Bordetella pertussis Probable D-aminopeptidase (BP2393)

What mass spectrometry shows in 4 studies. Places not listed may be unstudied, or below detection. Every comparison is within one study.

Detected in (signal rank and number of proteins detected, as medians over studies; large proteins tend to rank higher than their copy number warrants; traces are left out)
- cultured cells | #810 of 1500 (3 studies, 610 to 960)

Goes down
- hfq deletion vs wild type, both in iron-replete medium — Bordetella pertussis Tohama I cultured in Steiner-Scholte medium — quantified only in WT iron-replete (n=4)
- iron-depleted vs iron-replete medium, wild type — Bordetella pertussis Tohama I cultured in Steiner-Scholte medium — quantified only in WT iron-replete (n=4)
- JN1 rplN 5'-UTR mutant vs wild type — Bordetella pertussis Tohama I bacterial cells grown in Stainer-Scholte medium — 1.8x (n=3)